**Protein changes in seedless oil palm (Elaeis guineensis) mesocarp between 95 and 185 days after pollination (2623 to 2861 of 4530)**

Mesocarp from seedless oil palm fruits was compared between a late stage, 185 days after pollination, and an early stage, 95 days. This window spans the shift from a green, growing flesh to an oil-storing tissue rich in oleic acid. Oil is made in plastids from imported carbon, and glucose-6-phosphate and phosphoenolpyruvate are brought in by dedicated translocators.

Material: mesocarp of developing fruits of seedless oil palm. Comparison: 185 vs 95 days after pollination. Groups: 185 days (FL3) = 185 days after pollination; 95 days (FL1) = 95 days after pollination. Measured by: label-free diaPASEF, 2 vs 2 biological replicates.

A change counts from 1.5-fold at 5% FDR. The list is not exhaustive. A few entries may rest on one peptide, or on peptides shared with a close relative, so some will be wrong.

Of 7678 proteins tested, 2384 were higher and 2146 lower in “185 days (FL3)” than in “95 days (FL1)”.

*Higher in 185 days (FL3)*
Gene or accession,Protein name,Factor,Same direction in
ncbi_105060672,XP_010942771.1 coatomer subunit gamma-2,2.4x,2/2
ncbi_105047691,XP_010925036.1 conserved oligomeric Golgi complex subunit 8,2.4x,2/2
ncbi_105044580,XP_010920819.1 probable AMP deaminase,2.4x,2/2
ncbi_105050866,XP_010929374.1 7-dehydrocholesterol reductase,2.4x,2/2
ncbi_105059380,XP_010940960.1 protein GPR107,2.4x,2/2
ncbi_105036292,XP_010910358.1 (+)-neomenthol dehydrogenase,2.4x,2/2
ncbi_105034302,XP_010907705.1 heterogeneous nuclear ribonucleoprotein 1 isoform X1,2.4x,2/2
ncbi_105043268,XP_010919050.1 probable UMP-CMP kinase 2 isoform X1,2.4x,2/2
ncbi_105061192,"XP_010943467.1 aconitate hydratase, cytoplasmic",2.4x,2/2
ncbi_105044588,"XP_010920826.1 acyl-coenzyme A oxidase 4, peroxisomal",2.4x,2/2
ncbi_105051723,XP_010930600.1 ran-binding protein M homolog,2.4x,2/2
ncbi_105060881,XP_010943038.1 probable mitochondrial import inner membrane translocase subunit TIM21,2.4x,2/2
ncbi_105060112,XP_010942028.1 coatomer subunit gamma-2 isoform X1,2.4x,2/2
ncbi_105060570,"XP_010942643.1 phosphoribosylaminoimidazole-succinocarboxamide synthase, chloroplastic isoform X1",2.4x,2/2
ncbi_105042697,XP_010918294.1 pyrophosphate-energized membrane proton pump 3 isoform X1,2.4x,2/2
ncbi_105050713,XP_010929133.1 protein transport protein SEC13 homolog B,2.4x,2/2
ncbi_105047635,XP_029121560.1 probable transmembrane ascorbate ferrireductase 2,2.4x,2/2
ncbi_105054898,XP_010934830.1 luminal-binding protein 4,2.4x,2/2
ncbi_105034246,XP_010907620.1 NEDD8 ultimate buster 1,2.4x,2/2
ncbi_105056858,XP_029123863.1 putative pentatricopeptide repeat-containing protein At2g01510,2.4x,2/2
ncbi_105043949,"XP_010919980.2 UV-B-induced protein At3g17800, chloroplastic",2.4x,2/2
ncbi_105058384,XP_010939606.1 short-chain dehydrogenase RED1,2.3x,2/2
ncbi_105059661,XP_010941344.2 LOW QUALITY PROTEIN: aspartyl protease family protein 1,2.3x,2/2
ncbi_105059821,XP_010941574.1 gamma-soluble NSF attachment protein,2.3x,2/2
ncbi_105059489,XP_010941094.1 proteasome subunit beta type-4 isoform X1,2.3x,2/2
ncbi_105055869,XP_010936181.1 putative uridine kinase C227.14 isoform X1,2.3x,2/2
ncbi_105034067,XP_010907390.1 adenine phosphoribosyltransferase 1,2.3x,2/2
ncbi_105053779,XP_019709384.1 probable 26S proteasome non-ATPase regulatory subunit 3 isoform X1,2.3x,2/2
ncbi_105055076,"XP_010935086.2 bifunctional protein FolD 4, chloroplastic",2.3x,2/2
ncbi_105040685,XP_019705100.1 protein HEADING DATE 3A isoform X1,2.3x,2/2
ncbi_105041314,XP_010916537.1 importin-4,2.3x,2/2
ncbi_105048081,XP_010925570.1 uncharacterized protein LOC105048081,2.3x,2/2
ncbi_105058141,"XP_019710590.1 ATP-dependent Clp protease proteolytic subunit 6, chloroplastic",2.3x,2/2
ncbi_105036924,"XP_010910947.1 vacuolar protein-sorting-associated protein 33 homolog, partial",2.3x,2/2
ncbi_105034952,XP_010908611.1 endoplasmic reticulum-Golgi intermediate compartment protein 3,2.3x,2/2
ncbi_105060244,XP_010942161.1 uncharacterized protein LOC105060244 isoform X1,2.3x,2/2
ncbi_105049416,XP_010927348.1 protein NUCLEAR FUSION DEFECTIVE 4,2.3x,2/2
ncbi_105050817,XP_010929290.1 apoptosis-inducing factor 2,2.3x,2/2
ncbi_105044019,XP_029120053.1 probable 26S proteasome non-ATPase regulatory subunit 3 isoform X1,2.3x,2/2
ncbi_105041928,XP_010917299.1 14-3-3-like protein,2.3x,2/2
ncbi_105036670,XP_010910720.2 U-box domain-containing protein 44,2.3x,2/2
ncbi_105048708,XP_010926427.1 uncharacterized protein LOC105048708 isoform X1,2.3x,2/2
ncbi_105054958,XP_010934931.1 phosphoglycerate mutase-like protein AT74H,2.3x,2/2
ncbi_105049775,XP_010927821.1 60S ribosomal protein L3 isoform X1,2.3x,2/2
ncbi_105042098,XP_010917498.1 asparagine synthetase [glutamine-hydrolyzing] 2 isoform X1,2.3x,2/2
ncbi_105039813,"XP_010914393.1 phenylalanine--tRNA ligase, chloroplastic/mitochondrial isoform X1",2.3x,2/2
ncbi_105044663,"XP_010920935.1 arogenate dehydratase/prephenate dehydratase 2, chloroplastic isoform X1",2.3x,2/2
ncbi_105032516,XP_010905278.1 casein kinase II subunit alpha-2,2.3x,2/2
ncbi_105049400,XP_010927329.1 serine/threonine protein phosphatase 2A 59 kDa regulatory subunit B' gamma isoform,2.3x,2/2
ncbi_105037950,XP_010911892.1 probable alkaline/neutral invertase D,2.3x,2/2
ncbi_105058079,XP_010939171.1 LOW QUALITY PROTEIN: probable inactive purple acid phosphatase 2,2.3x,2/2
ncbi_105055289,XP_010935376.1 ras-related protein RHN1 isoform X1,2.3x,2/2
ncbi_105045623,XP_010922276.1 uncharacterized protein LOC105045623 isoform X1,2.3x,2/2
ncbi_105060567,XP_010942642.1 ras-related protein Rab5A isoform X1,2.3x,2/2
ncbi_105053922,"XP_010933602.1 ATP-dependent Clp protease proteolytic subunit-related protein 1, chloroplastic",2.3x,2/2
ncbi_105033189,XP_010906180.1 uncharacterized protein LOC105033189,2.3x,2/2
ncbi_105034613,XP_010908130.1 ubiquitin carboxyl-terminal hydrolase 9,2.3x,2/2
ncbi_105046001,"XP_010922767.1 uncharacterized aarF domain-containing protein kinase At5g05200, chloroplastic",2.3x,2/2
ncbi_105039219,"XP_010913597.1 enolase 1, chloroplastic",2.3x,2/2
ncbi_105046507,XP_010923399.1 fatty-acid-binding protein 1,2.3x,2/2
ncbi_105039780,XP_010914349.1 probable indole-3-acetic acid-amido synthetase GH3.6,2.3x,2/2
ncbi_105038379,XP_010912470.1 uncharacterized protein LOC105038379,2.3x,2/2
ncbi_105032403,"XP_010905150.1 probable acyl-activating enzyme 16, chloroplastic isoform X1",2.3x,2/2
ncbi_105055220,XP_010935285.1 dirigent protein 7,2.3x,2/2
ncbi_105044145,"XP_010920252.1 hexokinase-2, chloroplastic",2.3x,2/2
ncbi_105052988,"XP_010932280.1 ALBINO3-like protein 1, chloroplastic",2.3x,2/2
ncbi_105055198,XP_010935252.1 SEC1 family transport protein SLY1,2.3x,2/2
ncbi_105043721,"XP_010919688.1 cationic amino acid transporter 9, chloroplastic",2.3x,2/2
ncbi_105051761,"XP_010930655.1 2-oxoisovalerate dehydrogenase subunit alpha 2, mitochondrial isoform X1",2.3x,2/2
ncbi_105049131,XP_010926995.1 protein transport protein SEC31 homolog B isoform X1,2.3x,2/2
ncbi_105059290,XP_010940839.1 syntaxin-52,2.3x,2/2
ncbi_105036465,XP_010910532.1 probable amidase At4g34880,2.3x,2/2
ncbi_105059568,XP_010941203.1 haloacid dehalogenase-like hydrolase domain-containing protein Sgpp,2.3x,2/2
ncbi_105034773,XP_010908349.1 mitochondrial Rho GTPase 1 isoform X1,2.3x,2/2
ncbi_105049759,XP_010927804.2 chloride channel protein CLC-c,2.3x,2/2
ncbi_105032167,XP_010904836.1 gibberellin receptor GID1C,2.3x,2/2
ncbi_105045744,XP_010922430.1 phytochrome-associated serine/threonine-protein phosphatase,2.3x,2/2
ncbi_105042207,XP_010917631.3 LOW QUALITY PROTEIN: uncharacterized protein LOC105042207,2.3x,2/2
ncbi_105048137,XP_029121318.1 mitogen-activated protein kinase 1 isoform X1,2.3x,2/2
ncbi_105050570,XP_019708063.1 immediate early response 3-interacting protein 1 isoform X1,2.3x,2/2
ncbi_105053935,XP_010933582.1 LOW QUALITY PROTEIN: uncharacterized protein LOC105053935,2.3x,2/2
ncbi_105039431,XP_010913868.1 pyrophosphate--fructose 6-phosphate 1-phosphotransferase subunit alpha,2.3x,2/2
ncbi_105040970,"XP_010916040.1 acyl-coenzyme A oxidase 3, peroxisomal",2.3x,2/2
ncbi_105051326,XP_010930002.1 LOW QUALITY PROTEIN: nucleoporin nup211,2.3x,2/2
ncbi_105040851,"XP_010915874.1 probable tocopherol cyclase, chloroplastic isoform X1",2.3x,2/2
ncbi_105034813,XP_010908411.1 importin beta-like SAD2,2.3x,2/2
ncbi_105057105,"XP_010937865.1 acetylornithine aminotransferase, mitochondrial isoform X1",2.3x,2/2
ncbi_105054455,XP_010934263.1 exocyst complex component EXO84B,2.3x,2/2
ncbi_105039060,XP_010913344.1 uncharacterized protein LOC105039060,2.3x,2/2
ncbi_105051745,XP_010930641.1 tryptophan synthase beta chain 1,2.3x,2/2
ncbi_105060239,XP_010942153.1 transmembrane 9 superfamily member 11,2.3x,2/2
ncbi_105039309,"XP_019703774.1 calcium-transporting ATPase 5, plasma membrane-type isoform X1",2.2x,2/2
ncbi_105060694,"XP_010942803.1 glucose-6-phosphate isomerase, cytosolic 1",2.2x,2/2
ncbi_105043223,XP_019705293.2 uncharacterized protein LOC105043223,2.2x,2/2
ncbi_105045644,XP_029120690.1 laccase-17,2.2x,2/2
ncbi_105055917,XP_010936248.1 sucrose transport protein SUT2,2.2x,2/2
ncbi_105059609,XP_010941280.1 ER lumen protein-retaining receptor erd-2.2,2.2x,2/2
ncbi_105050087,"XP_010928256.1 chaperone protein dnaJ A7A, chloroplastic",2.2x,2/2
ncbi_105050425,XP_010928730.1 serine/threonine-protein kinase STY13 isoform X1,2.2x,2/2
ncbi_105056279,XP_010936720.1 inorganic pyrophosphatase TTM2,2.2x,2/2
ncbi_105057106,XP_010937875.1 cytochrome b5,2.2x,2/2
ncbi_105042581,XP_010918171.1 dynamin-related protein 5A,2.2x,2/2
ncbi_105060806,XP_010942945.1 S-adenosyl-L-methionine-dependent tRNA 4-demethylwyosine synthase,2.2x,2/2
ncbi_105032956,XP_010905864.1 protease Do-like 7,2.2x,2/2
ncbi_105045882,"XP_010922611.1 protein TIC 56, chloroplastic",2.2x,2/2
ncbi_105054477,XP_010934299.1 serine/threonine protein phosphatase 2A regulatory subunit B''beta isoform X1,2.2x,2/2
ncbi_105061473,XP_010943828.1 N-carbamoylputrescine amidase,2.2x,2/2
ncbi_105039482,"XP_010913947.1 LOW QUALITY PROTEIN: outer envelope protein 80, chloroplastic-like",2.2x,2/2
ncbi_105058982,"XP_010940385.1 pyruvate kinase, cytosolic isozyme",2.2x,2/2
ncbi_105054607,XP_010934467.1 E3 ubiquitin-protein ligase At1g12760 isoform X1,2.2x,2/2
ncbi_105059506,XP_010941128.1 uncharacterized protein LOC105059506,2.2x,2/2
ncbi_105038375,XP_010912469.1 uncharacterized protein LOC105038375,2.2x,2/2
ncbi_105040616,"XP_010915515.1 phosphoenolpyruvate carboxylase, housekeeping isozyme",2.2x,2/2
ncbi_105045737,"XP_010922414.1 sulfate transporter 4.1, chloroplastic",2.2x,2/2
ncbi_105052599,XP_010931759.1 GTP-binding protein SAR1A,2.2x,2/2
ncbi_105055377,XP_010935461.1 eukaryotic initiation factor 4A-3,2.2x,2/2
ncbi_105038810,XP_010913017.1 agamous-like MADS-box protein AGL9 homolog isoform X1,2.2x,2/2
ncbi_105034899,"XP_010908520.1 protein SLOW GREEN 1, chloroplastic",2.2x,2/2
ncbi_105047697,XP_010925045.1 myosin-17 isoform X1,2.2x,2/2
ncbi_105056389,"XP_010936870.1 anthranilate synthase beta subunit 2, chloroplastic",2.2x,2/2

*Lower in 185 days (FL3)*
Gene or accession,Protein name,Factor,Same direction in
ncbi_105041026,XP_010916118.1 DNA-binding protein DDB_G0278111,2.4x,2/2
ncbi_105050668,XP_010929081.1 H/ACA ribonucleoprotein complex subunit 2-like protein,2.4x,2/2
ncbi_105049207,"XP_010927080.1 glycine cleavage system H protein 2, mitochondrial",2.4x,2/2
ncbi_105033669,XP_010906860.1 transcription initiation factor TFIID subunit 5 isoform X1,2.4x,2/2
ncbi_105061350,XP_010943670.1 UBP1-associated protein 2A,2.4x,2/2
ncbi_105061252,XP_010943541.1 uncharacterized protein LOC105061252,2.4x,2/2
ncbi_105036004,XP_029118069.1 nuclear pore complex protein NUP98A isoform X1,2.4x,2/2
ncbi_105035864,XP_010909877.1 aspartic proteinase-like protein 2 isoform X1,2.4x,2/2
ncbi_105053213,XP_010932614.1 c-Myc-binding protein homolog,2.4x,2/2
ncbi_105039839,XP_010914430.1 uncharacterized protein LOC105039839 isoform X1,2.4x,2/2
ncbi_105041339,XP_010916574.1 eukaryotic translation initiation factor 5B isoform X1,2.4x,2/2
ncbi_105054575,XP_010934416.1 putative UDP-rhamnose:rhamnosyltransferase 1,2.4x,2/2
ncbi_105056794,XP_010937408.1 protein EXORDIUM,2.4x,2/2
ncbi_105058951,"XP_010940339.2 photosystem II stability/assembly factor HCF136, chloroplastic",2.4x,2/2
ncbi_105045656,XP_010922315.1 serine/arginine-rich SC35-like splicing factor SCL30,2.4x,2/2
ncbi_105058412,XP_010939638.1 LIN1-like protein isoform X1,2.4x,2/2
ncbi_105045024,XP_010921486.1 titin homolog,2.4x,2/2
ncbi_105032430,XP_010905180.1 uncharacterized protein LOC105032430 isoform X1,2.4x,2/2
ncbi_105033439,XP_010906556.1 polyadenylate-binding protein 2 isoform X1,2.4x,2/2
ncbi_105050127,XP_010928322.1 protein SMG7,2.4x,2/2
ncbi_105049958,XP_029121910.1 sister chromatid cohesion protein PDS5 homolog A isoform X1,2.3x,2/2
ncbi_105055465,XP_010935583.1 coiled-coil domain-containing protein 12,2.3x,2/2
ncbi_105041016,XP_010916100.1 aspartic proteinase oryzasin-1 isoform X1,2.3x,2/2
ncbi_105050744,XP_010929177.1 calcineurin subunit B isoform X1,2.3x,2/2
ncbi_12079424,YP_006073141.1 ribosomal protein L14,2.3x,2/2
ncbi_105035955,XP_010909977.1 DNA-directed RNA polymerases I and III subunit RPAC2,2.3x,2/2
ncbi_105055280,XP_019709652.1 protein canopy-1,2.3x,2/2
ncbi_105040430,XP_010915246.1 translation machinery-associated protein 22,2.3x,2/2
ncbi_105056886,"XP_010937542.1 NADPH-dependent aldo-keto reductase, chloroplastic isoform X1",2.3x,2/2
ncbi_105040189,XP_010914910.1 mitogen-activated protein kinase kinase 1,2.3x,2/2
ncbi_105045761,XP_010922450.1 serine/arginine-rich splicing factor RS2Z33 isoform X1,2.3x,2/2
ncbi_105050107,XP_010928279.1 protein TPR3,2.3x,2/2
ncbi_105057484,XP_010938410.1 uncharacterized protein LOC105057484,2.3x,2/2
ncbi_105032996,XP_010905908.1 inositol-3-phosphate synthase,2.3x,2/2
ncbi_105055762,XP_010936039.1 light-inducible protein CPRF2 isoform X1,2.3x,2/2
ncbi_105043765,XP_010919758.1 nucleoside diphosphate kinase B,2.3x,2/2
ncbi_105033671,XP_010906864.1 eukaryotic translation initiation factor 5A,2.3x,2/2
ncbi_105045829,XP_010922551.1 uncharacterized protein LOC105045829 isoform X1,2.3x,2/2
ncbi_105044621,XP_010920877.1 protein transport protein Sec61 subunit beta,2.3x,2/2
ncbi_105051222,XP_010929848.1 probably inactive leucine-rich repeat receptor-like protein kinase At3g28040,2.3x,2/2
ncbi_105045712,XP_010922381.1 histone H2B.11,2.3x,2/2
ncbi_105052175,XP_010931209.1 protein ANTI-SILENCING 1 isoform X1,2.3x,2/2
ncbi_105048200,XP_010925730.1 scopoletin glucosyltransferase,2.3x,2/2
ncbi_105045962,XP_010922726.1 DNA damage-repair/toleration protein DRT102,2.3x,2/2
ncbi_105036739,XP_010910777.1 60S ribosomal protein L37-3,2.3x,2/2
ncbi_105048980,XP_010926805.1 la protein 1,2.3x,2/2
ncbi_105042939,XP_010918614.1 vacuolar protein sorting-associated protein 24 homolog 1,2.3x,2/2
ncbi_105060524,XP_010942580.2 DNA-directed RNA polymerases I and III subunit rpac1,2.3x,2/2
ncbi_105033054,XP_010906003.1 heparanase-like protein 3 isoform X1,2.3x,2/2
ncbi_105058547,"XP_019710784.1 soluble starch synthase 2-2, chloroplastic/amyloplastic isoform X1",2.3x,2/2
ncbi_109506733,XP_019710950.1 uncharacterized protein LOC109506733,2.3x,2/2
ncbi_105034867,XP_010908488.1 la-related protein 6B,2.3x,2/2
ncbi_105045658,"XP_010922320.1 triosephosphate isomerase, cytosolic isoform X1",2.3x,2/2
ncbi_105058159,XP_010939296.1 uncharacterized protein LOC105058159,2.3x,2/2
ncbi_105050126,XP_019708128.1 formamidopyrimidine-DNA glycosylase isoform X3,2.3x,2/2
ncbi_105052555,XP_010931696.1 probable polygalacturonase,2.3x,2/2
ncbi_105043458,XP_010919308.1 RNA-binding protein 1 isoform X1,2.3x,2/2
ncbi_105038608,XP_010912767.1 protein FAM136A,2.3x,2/2
ncbi_105054512,XP_010934341.1 uncharacterized protein LOC105054512,2.3x,2/2
ncbi_105059095,XP_010940596.1 peptidyl-prolyl cis-trans isomerase CYP19-3,2.3x,2/2
ncbi_105049681,XP_010927719.1 60S ribosomal protein L17,2.3x,2/2
ncbi_105046609,XP_010923554.1 mediator of RNA polymerase II transcription subunit 25 isoform X1,2.3x,2/2
ncbi_105041682,XP_010916977.1 uncharacterized oxidoreductase At4g09670,2.3x,2/2
ncbi_105035481,XP_010909354.3 probable transcription factor At3g04930,2.3x,2/2
ncbi_105052573,XP_019708593.1 CTP synthase isoform X1,2.3x,2/2
ncbi_105042355,XP_010917830.1 uncharacterized protein LOC105042355,2.3x,2/2
ncbi_105052666,"XP_010931869.1 organelle RRM domain-containing protein 2, mitochondrial isoform X1",2.3x,2/2
ncbi_105045204,XP_010921684.1 translationally-controlled tumor protein homolog,2.3x,2/2
ncbi_105039833,XP_010914425.1 protein RALF-like 33,2.3x,2/2
ncbi_105039239,XP_010913619.1 RNA-binding protein with multiple splicing 2,2.3x,2/2
ncbi_105032074,XP_010904719.1 alpha-L-arabinofuranosidase 1,2.3x,2/2
ncbi_105053704,XP_010933261.1 eukaryotic translation initiation factor 3 subunit J isoform X1,2.3x,2/2
ncbi_105053214,"XP_010932604.1 protein CURVATURE THYLAKOID 1A, chloroplastic",2.3x,2/2
ncbi_105058433,XP_010939671.1 protein EXORDIUM-like 2,2.3x,2/2
ncbi_105050396,XP_010928696.1 probable protein phosphatase 2C 59 isoform X1,2.3x,2/2
ncbi_105034479,XP_010907964.1 putative phosphatidylglycerol/phosphatidylinositol transfer protein DDB_G0282179,2.3x,2/2
ncbi_105041665,XP_010916943.1 LRR receptor kinase BAK1,2.3x,2/2
ncbi_105052722,XP_010931947.1 uncharacterized protein LOC105052722,2.3x,2/2
ncbi_105051450,"XP_019708258.1 endonuclease III homolog 1, chloroplastic isoform X1",2.3x,2/2
ncbi_105035213,XP_010908978.1 flowering time control protein FPA,2.3x,2/2
ncbi_105033932,XP_010907219.1 putative uncharacterized protein YDL057W,2.3x,2/2
ncbi_105037371,XP_010911346.1 hydroxyacylglutathione hydrolase cytoplasmic,2.3x,2/2
ncbi_105060185,XP_010942097.1 uncharacterized protein LOC105060185,2.3x,2/2
ncbi_105050376,XP_010928662.1 probable small nuclear ribonucleoprotein F isoform X1,2.3x,2/2
ncbi_105035702,"XP_010909657.1 glycine-rich RNA-binding protein 4, mitochondrial isoform X1",2.3x,2/2
ncbi_105046352,"XP_010923218.2 uncharacterized protein At2g39795, mitochondrial",2.3x,2/2
ncbi_105033871,"XP_010907135.1 acyl carrier protein 2, mitochondrial",2.3x,2/2
ncbi_105061000,XP_010943208.1 PRKR-interacting protein 1,2.3x,2/2
ncbi_105045808,XP_010922509.1 nuclear transcription factor Y subunit B isoform X1,2.3x,2/2
ncbi_105054471,XP_010934291.1 armadillo repeat-containing protein LFR,2.3x,2/2
ncbi_105048512,XP_010926132.1 ubiquitin receptor RAD23d isoform X1,2.3x,2/2
ncbi_105040000,XP_010914662.1 tetratricopeptide repeat protein 1,2.3x,2/2
ncbi_105034646,XP_029118210.1 PHD finger protein ALFIN-LIKE 5 isoform X1,2.3x,2/2
ncbi_105036259,XP_010910321.1 protein SGT1 homolog isoform X1,2.3x,2/2
ncbi_105033726,XP_010906932.1 signal recognition particle 9 kDa protein,2.3x,2/2
ncbi_105049378,XP_010927301.1 RNA-binding protein 38,2.3x,2/2
ncbi_105039460,"XP_010913914.2 linoleate 13S-lipoxygenase 2-1, chloroplastic",2.3x,2/2
ncbi_105046383,XP_019706462.1 uncharacterized protein DDB_G0271670 isoform X1,2.3x,2/2
ncbi_105060078,"XP_010941971.1 endo-1,4-beta-xylanase 1",2.2x,2/2
ncbi_105059393,XP_010940969.1 probable calcium-binding protein CML7,2.2x,2/2
ncbi_105038041,XP_010912028.1 40S ribosomal protein S10-1,2.2x,2/2
ncbi_105041341,XP_010916577.1 STOREKEEPER protein,2.2x,2/2
ncbi_105057765,XP_010938757.1 probable glutathione peroxidase 5,2.2x,2/2
ncbi_105056149,XP_029123692.1 alpha-L-fucosidase 2 isoform X2,2.2x,2/2
ncbi_105038588,XP_010912738.1 2-dehydro-3-deoxyphosphooctonate aldolase,2.2x,2/2
ncbi_105040013,XP_010914686.1 molybdopterin synthase sulfur carrier subunit,2.2x,2/2
ncbi_105051839,XP_010930774.1 FT-interacting protein 7,2.2x,2/2
ncbi_105034225,XP_010907582.1 protein ABSCISIC ACID-INSENSITIVE 5,2.2x,2/2
ncbi_105044713,XP_010921000.1 NADH dehydrogenase [ubiquinone] 1 alpha subcomplex subunit 8-A,2.2x,2/2
ncbi_105034086,XP_010907411.1 ERBB-3 BINDING PROTEIN 1,2.2x,2/2
ncbi_105044573,XP_010920809.1 ran-binding protein 1 homolog b,2.2x,2/2
ncbi_105058008,XP_010939062.1 eukaryotic translation initiation factor 5A,2.2x,2/2
ncbi_105056419,XP_010936906.1 transcription initiation factor TFIID subunit 9,2.2x,2/2
ncbi_105050426,XP_010928734.1 YTH domain-containing protein ECT4,2.2x,2/2
ncbi_105047110,"XP_010924222.1 peptidyl-prolyl cis-trans isomerase CYP38, chloroplastic",2.2x,2/2
ncbi_105043493,XP_019705681.1 trihelix transcription factor GTL1 isoform X1,2.2x,2/2
ncbi_105050306,XP_010928569.1 uncharacterized protein LOC105050306 isoform X1,2.2x,2/2
ncbi_105050761,XP_010929205.1 uncharacterized protein LOC105050761,2.2x,2/2
ncbi_105049844,XP_010927916.1 sister chromatid cohesion 1 protein 4,2.2x,2/2